Methanococcus maripaludis Valine--tRNA ligase (valS)

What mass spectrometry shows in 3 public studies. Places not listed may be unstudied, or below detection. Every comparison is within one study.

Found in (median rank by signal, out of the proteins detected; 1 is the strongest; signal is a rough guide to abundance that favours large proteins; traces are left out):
cultured cells  no. 280 of 730 (3 studies, 190 to 420)
cultured cells (Methanococcus maripaludis with Desulfovibrio vulgaris)  no. 1400 of 3000 (1 study)

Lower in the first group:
syntrophic coculture of Methanococcus maripaludis and Desulfovibrio vulgaris; HR2 coculture sample 300 vs ancestral coculture: 1.7x (n=5)
syntrophic coculture of Methanococcus maripaludis and Desulfovibrio vulgaris; HR2 coculture sample 1000 vs ancestral coculture: 2.6x (n=5)